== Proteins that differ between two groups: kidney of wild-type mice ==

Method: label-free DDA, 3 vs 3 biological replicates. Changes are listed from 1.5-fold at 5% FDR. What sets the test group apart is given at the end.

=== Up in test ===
gene name	description	fold change	q
Pklr	Pyruvate kinase PKLR	6.2-fold	0.04
Tfrc	Transferrin receptor protein 1	3.3-fold	0.04
Pck1	Phosphoenolpyruvate carboxykinase, cytosolic [GTP]	2.3-fold	0.04
Tkfc	Triokinase/FMN cyclase	2.3-fold	0.04
Aldob	Fructose-bisphosphate aldolase B	2-fold	0.04
Gldc	Glycine dehydrogenase (decarboxylating), mitochondrial	1.6-fold	0.04

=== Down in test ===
gene name	description	fold change	q
Iyd	Iodotyrosine deiodinase 1	3.5-fold	0.04
Slc22a8	Organic anion transporter 3	3.1-fold	0.04
Slc22a13	Solute carrier family 22 member 13	2.6-fold	0.04
Miox	Inositol oxygenase	1.9-fold	0.04
Susd2	Sushi domain-containing protein 2	1.7-fold	0.04
Slc22a6	Solute carrier family 22 member 6	1.7-fold	0.04
Akr1c21	Aldo-keto reductase family 1 member C21	1.6-fold	0.04
Acaa1b	3-ketoacyl-CoA thiolase B, peroxisomal	1.6-fold	0.04

What differed: potassium-deficient diet vs normal diet. Wild-type mice were fed either a potassium-deficient or a normal-potassium diet for four days, and whole kidneys were compared by label-free proteomics. Potassium deprivation makes the kidney conserve potassium and alters proximal tubule metabolism, including ammonia production and gluconeogenesis; the study asks how the kinase AKT contributes to this response.

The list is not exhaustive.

Several enzymes of proximal tubule carbohydrate metabolism rise, notably the gluconeogenic enzyme Pck1, the pyruvate kinase Pklr, aldolase B and triokinase, a shift in line with the known increase in renal ammoniagenesis and gluconeogenesis during potassium depletion. The organic anion transporters Slc22a6 (OAT1), Slc22a8 (OAT3) and Slc22a13 are lower, along with inositol oxygenase (Miox), all proximal tubule proteins. Few proteins pass the significance test after this short dietary period.